**Lactosylceramide alpha-2,3-sialyltransferase (ST3GAL5), Homo sapiens**

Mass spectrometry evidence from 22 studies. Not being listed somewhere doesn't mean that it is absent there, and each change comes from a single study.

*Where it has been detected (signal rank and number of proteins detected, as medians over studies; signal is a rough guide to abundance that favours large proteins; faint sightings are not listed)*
COR-L24 cells [rank 2200 of 8500 (1 study)]
MDA-MB-231 cells [rank 4900 of 9400 (1 study)]
cholangiocytes [rank 4900 of 7500 (1 study)]
SH-SY5Y cells [rank 5700 of 8400 (1 study)]
D283 Med cells [rank 6100 of 9600 (1 study)]
SK-MEL-28 cells [rank 6600 of 11000 (1 study)]

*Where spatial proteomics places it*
plasma membrane (UniProt gives Golgi) [A549 cells]

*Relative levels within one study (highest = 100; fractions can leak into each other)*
soft tissue cancer cell lines 100, bone cancer cell lines 84, autonomic ganglia cancer cell lines 49, prostate cancer cell lines 36, down to esophagus cancer cell lines 32
MCF7 cells 100, LCC2 cells 83, HCC1937 cells 64, HCC1569 cells 46, down to HCC70 cells 32
HPB-ALL cells 100, COG-LL-355h cells 59, COG-LL-332h cells 48, RPMI-8402 cells 35, down to P12-ICHIKAWA cells 4
COR-L24 cells 100, TT cells 8, SU.86.86 cells 1

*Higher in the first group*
migrasomes purified from human 786-O renal carcinoma cells | ITM2B knockdown vs control | 2.2x (n=3)
human hiPSC-derived Ngn2-induced neurons vs human hiPSCs | Ngn2-induced neurons (18 days) vs hiPSCs | 11x (n=2)
day-12 induced neurons derived from human H9 embryonic stem cells | ATG12 knockout vs wild type | 1.3x (n=3)
human KOLF2.1J iPSCs differentiated into neurons in culture | day 14 of neuronal differentiation vs undifferentiated iPSCs | quantified only in day 14 (n=5)
human KOLF2.1J iPSCs differentiated into neurons in culture | day 21 of neuronal differentiation vs undifferentiated iPSCs | quantified only in day 21 (n=5)
human OCI-Ly8 diffuse large B cell lymphoma cells | DOT1L inhibitor plus EZH2 inhibitor vs DMSO | 1.7x (n=4)
human PSN1 pancreatic cancer cells | JNJ-64619178 plus indisulam (96 h) vs DMSO | 1.7x (n=8)
human ReNcell neural stem cells differentiated into neurons | day 18 vs day 0 of neuronal induction, 2D culture | 1.8x (n=2)
human ReNcell neural stem cells differentiated into neurons | day 8 vs day 0 of neuronal induction, 3D culture | 1.7x (n=2)
human ReNcell neural stem cells differentiated into neurons | day 18 vs day 0 of neuronal induction, 3D culture | 2.8x (n=2)

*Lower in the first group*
human HMC3 microglial cells | Torin2 (24 h) vs DMSO | 2.1x (n=3)
early-stage non-small cell lung cancer tumours | squamous cell carcinoma vs adenocarcinoma | 1.8x (n=32)
early-stage non-small cell lung cancer tumours | large cell neuroendocrine carcinoma vs adenocarcinoma | 1.7x (n=10)
human SH-SY5Y neuroblastoma cells | differentiation for 10 days vs undifferentiated, wild type | 5.6x (n=3)
PMA-differentiated human THP-1 macrophages | MVA infection with cytosine arabinoside (12 h) vs mock-infected (12 h) | 1.4x (n=2)

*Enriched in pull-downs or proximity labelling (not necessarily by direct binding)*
anti-HA pull-downs from human A549 cells constitutively expressing HA-tagged proteins | HA-calnexin pull-down vs HA tag alone, mock-infected | quantified only in CNX mock (n=4)

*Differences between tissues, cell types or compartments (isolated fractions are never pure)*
Homo sapiens A549 cells | late vs early endosomes, infected without amphotericin B | 1.7x lower (n=3)